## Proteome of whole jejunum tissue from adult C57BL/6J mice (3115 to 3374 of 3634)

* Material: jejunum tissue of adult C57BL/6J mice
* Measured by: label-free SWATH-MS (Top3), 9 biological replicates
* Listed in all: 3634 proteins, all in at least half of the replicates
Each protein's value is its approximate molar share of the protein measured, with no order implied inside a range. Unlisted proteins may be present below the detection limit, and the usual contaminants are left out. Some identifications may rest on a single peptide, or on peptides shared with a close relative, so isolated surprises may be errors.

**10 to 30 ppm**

| gene | name |
| --- | --- |
| Acox3 | Peroxisomal acyl-coenzyme A oxidase 3 |
| Acp5 | Tartrate-resistant acid phosphatase type 5 |
| Ado | 2-aminoethanethiol dioxygenase |
| Afg1l | AFG1-like ATPase |
| Aga | N(4)-(beta-N-acetylglucosaminyl)-L-asparaginase |
| Ahsa2 | Activator of 90 kDa heat shock protein ATPase homolog 2 |
| Akr1e2 | 1,5-anhydro-D-fructose reductase |
| Akt1s1 | Proline-rich AKT1 substrate 1 |
| Aldh1a3 | Retinaldehyde dehydrogenase 3 |
| Alg2 | Alpha-1,3/1,6-mannosyltransferase ALG2 |
| Ankrd28 | Serine/threonine-protein phosphatase 6 regulatory ankyrin repeat subunit A |
| Arfgap1 | ADP-ribosylation factor GTPase-activating protein 1 |
| Arhgef7 | Rho guanine nucleotide exchange factor 7 |
| Armc1 | Armadillo repeat-containing protein 1 |
| Aspscr1 | Tether containing UBX domain for GLUT4 |
| Atp2c1 | Calcium-transporting ATPase type 2C member 1 |
| Atp6v0a2 | V-type proton ATPase 116 kDa subunit a 2 |
| Atp6v0c | V-type proton ATPase 16 kDa proteolipid subunit c |
| Atxn2 | Ataxin-2 |
| B3gnt3 | N-acetyllactosaminide beta-1,3-N-acetylglucosaminyltransferase 3 |
| Bacc1 | BPTF-associated chromatin complex component 1 |
| Bcas1 | Breast carcinoma-amplified sequence 1 homolog |
| Bid | BH3-interacting domain death agonist |
| Brd4 | Bromodomain-containing protein 4 |
| Bst1 | ADP-ribosyl cyclase/cyclic ADP-ribose hydrolase 2 |
| Calb1 | Calbindin |
| Cap2 | Adenylyl cyclase-associated protein 2 |
| Cbfb | Core-binding factor subunit beta |
| Ccs | Copper chaperone for superoxide dismutase |
| Cd47 | Leukocyte surface antigen CD47 |
| Cd63 | CD63 antigen |
| Cdc123 | Translation initiation factor eIF2 assembly protein |
| Cdk5 | Cyclin-dependent kinase 5 |
| Cds1 | Phosphatidate cytidylyltransferase 1 |
| Cebpz | CCAAT/enhancer-binding protein zeta |
| Cers2 | Ceramide synthase 2 |
| Chchd1 | Small ribosomal subunit protein mS37 |
| Chd7 | Chromodomain-helicase-DNA-binding protein 7 |
| Chmp5 | Charged multivesicular body protein 5 |
| Cideb | Lipid transferase CIDEB |
| Ckap2 | Cytoskeleton-associated protein 2 |
| Clybl | Citramalyl-CoA lyase, mitochondrial |
| Cmc2 | COX assembly mitochondrial protein 2 homolog |
| Cnot3 | CCR4-NOT transcription complex subunit 3 |
| Cog6 | Conserved oligomeric Golgi complex subunit 6 |
| Col4a3 | Collagen alpha-3(IV) chain |
| Commd6 | COMM domain-containing protein 6 |
| Coq5 | 2-methoxy-6-polyprenyl-1,4-benzoquinol methylase, mitochondrial |
| Cox15 | Heme A synthase COX15 |
| Cpe | Carboxypeptidase E |
| Cryz | Quinone oxidoreductase |
| Csad | Cysteine sulfinic acid decarboxylase |
| Cyb5r1 | NADH-cytochrome b5 reductase 1 |
| Cyp3a11 | Cytochrome P450 3A11 |
| Cyp3a25 | Cytochrome P450 3A25 |
| Cyp4v2 | Cytochrome P450 4V2 |
| Dctn6 | Dynactin subunit 6 |
| Ddx24 | ATP-dependent RNA helicase DDX24 |
| Ddx56 | Probable ATP-dependent RNA helicase DDX56 |
| Degs2 | Sphingolipid delta(4)-desaturase/C4-monooxygenase DES2 |
| Dennd10 | DENN domain-containing protein 10 |
| Dmap1 | DNA methyltransferase 1-associated protein 1 |
| Dmbt1 | Scavenger receptor cysteine-rich domain-containing protein DMBT1 |
| Dnajc19 | Mitochondrial import inner membrane translocase subunit TIM14 |
| Echdc2 | Enoyl-CoA hydratase domain-containing protein 2, mitochondrial |
| Egfr | Epidermal growth factor receptor |
| Eif2b4 | Translation initiation factor eIF2B subunit delta |
| Eif4e2 | Eukaryotic translation initiation factor 4E type 2 |
| Eipr1 | EARP and GARP complex-interacting protein 1 |
| Elp2 | Elongator complex protein 2 |
| Enpp5 | Ectonucleotide pyrophosphatase/phosphodiesterase family member 5 |
| Eps15 | Epidermal growth factor receptor substrate 15 |
| Eri1 | 3'-5' exoribonuclease 1 |
| Esrp2 | Epithelial splicing regulatory protein 2 |
| Exosc4 | Exosome complex component RRP41 |
| Exosc5 | Exosome complex component RRP46 |
| Fabp1 | Fatty acid-binding protein, liver |
| Fads3 | Fatty acid desaturase 3 |
| Fam107b | Protein FAM107B |
| Fbxo22 | F-box only protein 22 |
| Fcsk | L-fucose kinase |
| Fdft1 | Squalene synthase |
| Fdxr | NADPH:adrenodoxin oxidoreductase, mitochondrial |
| Fgd5 | FYVE, RhoGEF and PH domain-containing protein 5 |
| Flot2 | Flotillin-2 |
| Frg1 | Protein FRG1 |
| Fuom | Fucose mutarotase |
| Galnt2 | Polypeptide N-acetylgalactosaminyltransferase 2 |
| Gbe1 | 1,4-alpha-glucan-branching enzyme |
| Gga1 | ADP-ribosylation factor-binding protein GGA1 |
| Git1 | ARF GTPase-activating protein GIT1 |
| Glmp | Glycosylated lysosomal membrane protein |
| Gmpr2 | GMP reductase 2 |
| Gramd2b | GRAM domain-containing protein 2B |
| Grb7 | Growth factor receptor-bound protein 7 |
| Gsk3a | Glycogen synthase kinase-3 alpha |
| Gtf2a1 | Transcription initiation factor IIA subunit 1 |
| Gtf2f1 | General transcription factor IIF subunit 1 |
| Gucy1b1 | Guanylate cyclase soluble subunit beta-1 |
| Gys1 | Glycogen [starch] synthase, muscle |
| Gzmg | Granzyme G |
| Hdhd5 | Haloacid dehalogenase-like hydrolase domain-containing 5 |
| Herc4 | Probable E3 ubiquitin-protein ligase HERC4 |
| Hexim1 | Protein HEXIM1 |
| Hip1r | Huntingtin-interacting protein 1-related protein |
| Hmbs | Porphobilinogen deaminase |
| Hmga2 | High mobility group protein HMGI-C |
| Hsd17b7 | 3-keto-steroid reductase/17-beta-hydroxysteroid dehydrogenase 7 |
| Hsdl2 | Hydroxysteroid dehydrogenase-like protein 2 |
| Ints11 | Integrator complex subunit 11 |
| Isy1 | Pre-mRNA-splicing factor ISY1 homolog |
| Kbtbd11 | Kelch repeat and BTB domain-containing protein 11 |
| Kdm2a | Lysine-specific demethylase 2A |
| Lmf2 | Lipase maturation factor 2 |
| Lnpk | Endoplasmic reticulum junction formation protein lunapark |
| Lsm14b | Protein LSM14 homolog B |
| Ly75 | Lymphocyte antigen 75 |
| Ly9 | T-lymphocyte surface antigen Ly-9 |
| Maip1 | m-AAA protease-interacting protein 1, mitochondrial |
| Map1s | Microtubule-associated protein 1S |
| Map2k3 | Dual specificity mitogen-activated protein kinase kinase 3 |
| Max | Protein max |
| Mboat7 | Membrane-bound acylglycerophosphatidylinositol O-acyltransferase MBOAT7 |
| Mettl13 | eEF1A lysine and N-terminal methyltransferase |
| Mgat4c | Alpha-1,3-mannosyl-glycoprotein 4-beta-N-acetylglucosaminyltransferase C |
| Mipep | Mitochondrial intermediate peptidase |
| Mlycd | Malonyl-CoA decarboxylase, mitochondrial |
| Mospd2 | Motile sperm domain-containing protein 2 |
| Mrfap1 | MORF4 family-associated protein 1 |
| Mrgbp | MRG/MORF4L-binding protein |
| Mrpl27 | Large ribosomal subunit protein bL27m |
| Mrpl3 | Large ribosomal subunit protein uL3m |
| Mrpl45 | Large ribosomal subunit protein mL45 |
| Mrps24 | Small ribosomal subunit protein uS3m |
| Mrps31 | Small ribosomal subunit protein mS31 |
| Mrtfb | Myocardin-related transcription factor B |
| Msto1 | Protein misato homolog 1 |
| Mtnd5 | NADH-ubiquinone oxidoreductase chain 5 |
| Mtus1 | Microtubule-associated tumor suppressor 1 homolog |
| Myl10 | Myosin regulatory light chain 10 |
| Nat2 | Arylamine N-acetyltransferase 2 |
| Nav1 | Neuron navigator 1 |
| Ndufaf2 | NADH dehydrogenase [ubiquinone] 1 alpha subcomplex assembly factor 2 |
| Ndufaf3 | NADH dehydrogenase [ubiquinone] 1 alpha subcomplex assembly factor 3 |
| Nelfe | Negative elongation factor E |
| Nip7 | 60S ribosome subunit biogenesis protein NIP7 homolog |
| Nle1 | Notchless protein homolog 1 |
| Nmes1 | Normal mucosa of esophagus-specific gene 1 protein |
| Nmi | N-myc-interactor |
| Nol7 | U3 small nucleolar RNA-associated protein NOL7 |
| Nt5c3a | Cytosolic 5'-nucleotidase 3A |
| Nubp1 | Cytosolic Fe-S cluster assembly factor NUBP1 |
| Nudt14 | Uridine diphosphate glucose pyrophosphatase NUDT14 |
| Nup210 | Nuclear pore membrane glycoprotein 210 |
| Oard1 | ADP-ribose glycohydrolase OARD1 |
| P01680 | Ig kappa chain V-IV region S107B |
| Pard6b | Partitioning defective 6 homolog beta |
| Patj | InaD-like protein |
| Pawr | PRKC apoptosis WT1 regulator protein |
| Pcsk9 | Proprotein convertase subtilisin/kexin type 9 |
| Pcyox1l | Prenylcysteine oxidase 1-like |
| Pcyt1a | Choline-phosphate cytidylyltransferase A |
| Pelo | Protein pelota homolog |
| Pex3 | Peroxisomal biogenesis factor 3 |
| Pigt | GPI-anchor transamidase component PIGT |
| Pkp1 | Plakophilin-1 |
| Plod1 | Procollagen-lysine,2-oxoglutarate 5-dioxygenase 1 |
| Pm20d1 | N-fatty-acyl-amino acid synthase/hydrolase PM20D1 |
| Pmvk | Phosphomevalonate kinase |
| Pofut1 | GDP-fucose protein O-fucosyltransferase 1 |
| Ppil3 | Peptidyl-prolyl cis-trans isomerase-like 3 |
| Ppp2r5e | Serine/threonine-protein phosphatase 2A 56 kDa regulatory subunit epsilon isoform |
| Ppp3cb | Serine/threonine-protein phosphatase 2B catalytic subunit beta isoform |
| Ppp4r1 | Serine/threonine-protein phosphatase 4 regulatory subunit 1 |
| Prp4k | Serine/threonine-protein kinase PRP4 homolog |
| Pter | N-acetyltaurine hydrolase |
| Rab17 | Ras-related protein Rab-17 |
| Rabggtb | Geranylgeranyl transferase type-2 subunit beta |
| Rac2 | Ras-related C3 botulinum toxin substrate 2 |
| Rai14 | Ankycorbin |
| Rbm7 | RNA-binding protein 7 |
| Rcor1 | REST corepressor 1 |
| Rhot1 | Mitochondrial Rho GTPase 1 |
| Ric8a | Chaperone Ric-8A |
| Riox1 | Ribosomal oxygenase 1 |
| Rpap3 | RNA polymerase II-associated protein 3 |
| Rpl7l1 | Large ribosomal subunit protein uL30-like 1 |
| Sap30bp | SAP30-binding protein |
| Sar1a | Small COPII coat GTPase SAR1A |
| Scaf8 | SR-related and CTD-associated factor 8 |
| Scarb2 | Lysosome membrane protein 2 |
| Sdk1 | Protein sidekick-1 |
| Senp3 | Sentrin-specific protease 3 |
| Sepsecs | O-phosphoseryl-tRNA(Sec) selenium transferase |
| Septin8 | Septin-8 |
| Sh3bgrl2 | SH3 domain-binding glutamic acid-rich-like protein 2 |
| Sirt2 | NAD-dependent protein deacetylase sirtuin-2 |
| Slc22a16 | Solute carrier family 22 member 16 |
| Slc25a45 | Solute carrier family 25 member 45 |
| Slc26a6 | Solute carrier family 26 member 6 |
| Slc35f2 | Solute carrier family 35 member F2 |
| Slc38a2 | Sodium-coupled neutral amino acid symporter 2 |
| Slc44a2 | Choline transporter-like protein 2 |
| Slc51a | Organic solute transporter subunit alpha |
| Slc5a8 | Sodium-coupled monocarboxylate transporter 1 |
| Smyd5 | Protein-lysine N-trimethyltransferase SMYD5 |
| Spink1 | Serine protease inhibitor Kazal-type 1 |
| Spink4 | Serine protease inhibitor Kazal-type 4 |
| Ssna1 | Microtubule nucleation factor SSNA1 |
| Ssu72 | RNA polymerase II subunit A C-terminal domain phosphatase SSU72 |
| Stard4 | StAR-related lipid transfer protein 4 |
| Stat3 | Signal transducer and activator of transcription 3 |
| Stk24 | Serine/threonine-protein kinase 24 |
| Stk38 | Serine/threonine-protein kinase 38 |
| Strn | Striatin |
| Sult1c2 | Sulfotransferase 1C2 |
| Supv3l1 | ATP-dependent RNA helicase SUPV3L1, mitochondrial |
| Thoc1 | THO complex subunit 1 |
| Tigar | Fructose-2,6-bisphosphatase TIGAR |
| Timm29 | Mitochondrial import inner membrane translocase subunit Tim29 |
| Tiprl | TIP41-like protein |
| Tmed3 | Transmembrane emp24 domain-containing protein 3 |
| Tmem263 | Transmembrane protein 263 |
| Tmem86b | Lysoplasmalogenase TMEM86B |
| Tmprss4 | Transmembrane protease serine 4 |
| Tom1l2 | TOM1-like protein 2 |
| Tomm20 | Mitochondrial import receptor subunit TOM20 homolog |
| Tox4 | TOX high mobility group box family member 4 |
| Tp53rkb | EKC/KEOPS complex subunit Tp53rkb |
| Tprkb | EKC/KEOPS complex subunit Tprkb |
| Tprn | Taperin |
| Trim47 | E3 ubiquitin-protein ligase TRIM47 |
| Trip13 | Pachytene checkpoint protein 2 homolog |
| Ttn | Titin |
| Tubal3 | Tubulin alpha chain-like 3 |
| Tubb3 | Tubulin beta-3 chain |
| Txn2 | Thioredoxin, mitochondrial |
| Ubac2 | Ubiquitin-associated domain-containing protein 2 |
| Ube2h | Ubiquitin-conjugating enzyme E2 H |
| Ube4a | Ubiquitin conjugation factor E4 A |
| Use1 | Vesicle transport protein USE1 |
| Utp14a | U3 small nucleolar RNA-associated protein 14 homolog A |
| Utp3 | Something about silencing protein 10 |
| Vars2 | Valine--tRNA ligase, mitochondrial |
| Vps35l | VPS35 endosomal protein-sorting factor-like |
| Vps37c | Vacuolar protein sorting-associated protein 37C |
| Wbp4 | WW domain-binding protein 4 |
| Wdr26 | WD repeat-containing protein 26 |
| Wdr3 | WD repeat-containing protein 3 |
| Wdr46 | WD repeat-containing protein 46 |
| Xab2 | Pre-mRNA-splicing factor SYF1 |
| Yipf4 | Protein YIPF4 |
| Zc3h11a | Zinc finger CCCH domain-containing protein 11A |
| Zcchc8 | Zinc finger CCHC domain-containing protein 8 |
| Zdbf2 | DBF4-type zinc finger-containing protein 2 homolog |
| Zdhhc13 | Palmitoyltransferase ZDHHC13 |
| Zfand6 | AN1-type zinc finger protein 6 |
| Znf593 | Zinc finger protein 593 |
| Znf622 | Cytoplasmic 60S subunit biogenesis factor ZNF622 |
| Znf638 | Zinc finger protein 638 |